Nap1l5, Nucleosome assembly protein 1-like 5 in Mus musculus

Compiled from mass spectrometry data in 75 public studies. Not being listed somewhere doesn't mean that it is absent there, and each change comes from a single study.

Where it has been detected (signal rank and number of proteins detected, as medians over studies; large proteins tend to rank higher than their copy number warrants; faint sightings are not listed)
- spinal cord — rank 940 of 4600 (2 studies, 870 to 1000)
- ovary — rank 1200 of 7900 (1 study)
- astrocytes — rank 1200 of 6200 (1 study)
- ventral tegmental area — rank 1000 of 3200 (1 study)
- hypothalamus — rank 1200 of 3900 (9 studies, middle half 1100 to 1300)
- spinal cord stem cell cultures — rank 1500 of 4900 (1 study)
- brain — rank 2000 of 6000 (19 studies, middle half 1600 to 2900)
- medial forebrain bundle — rank 1000 of 1500 (1 study)
- spinal cord neural stem cells — rank 2200 of 5400 (1 study)
- retina — rank 3000 of 7700 (1 study)
- cerebral cortex — rank 2800 of 6800 (5 studies, 2300 to 5000)
- neuroblastoma tumor — rank 3300 of 8200 (2 studies, 3200 to 3400)
- hippocampus — rank 2900 of 6000 (9 studies, middle half 2400 to 4100)
- midbrain — rank 2600 of 5100 (1 study)
- cerebellum — rank 3200 of 6900 (3 studies, 2600 to 4200)
- prefrontal cortex — rank 2800 of 5100 (1 study)
- striatum — rank 3500 of 7800 (3 studies, 3400 to 5300)
- corpus callosum — rank 3000 of 5100 (2 studies, 2200 to 3700)
- brainstem — rank 3000 of 5000 (2 studies, 2300 to 3600)
- thalamus — rank 4100 of 8800 (1 study)
- cortical neurons — rank 4000 of 7300 (2 studies, 3900 to 4100)
- subcutaneous white adipose tissue — rank 3700 of 6100 (1 study)
- large intestine — rank 4300 of 7300 (1 study)
- MIN6 cells — rank 4800 of 8300 (1 study)
- kidney — rank 5400 of 11000 (1 study)
- dorsal root ganglion — rank 5300 of 8800 (2 studies, 5100 to 5500)
- hippocampal neurons — rank 5400 of 8000 (1 study)

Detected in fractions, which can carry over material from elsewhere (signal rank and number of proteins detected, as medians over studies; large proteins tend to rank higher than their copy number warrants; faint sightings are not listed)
- inferior colliculus, synaptosome-enriched P2 fraction — rank 1100 of 4700 (1 study)

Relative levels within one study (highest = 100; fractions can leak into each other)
- brain 100, kidney 19, liver 15
- brain 100, subcutaneous white adipose tissue 61, large intestine 44

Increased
- brain of C57BL/6J mice | 4 weeks vs 1 week of age | 3.2x (n=9)
- hippocampus of mice | Nrf2 knockout vs wild type | 1.9x (n=6)
- cultured primary mouse mast cells | IL-4 vs untreated | 2x (n=4)
- oocytes isolated from mouse ovaries | postnatal day 15 vs day 10 | quantified only in P15 (n=6)
- sciatic nerve of C57BL/6J mice | 14-week-old vs 4-week-old females | 1.8x (n=3)

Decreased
- cultured primary mouse mast cells | IgE and IL-33 vs untreated | 2x (n=4)

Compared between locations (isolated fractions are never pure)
- Mus musculus | isolated brain endothelial cells vs full brain tissue | 36x lower (n=4)
- Mus musculus | kidney vs brain | 5.5x lower (n=2)
- Mus musculus | liver vs brain | 6.5x lower (n=2)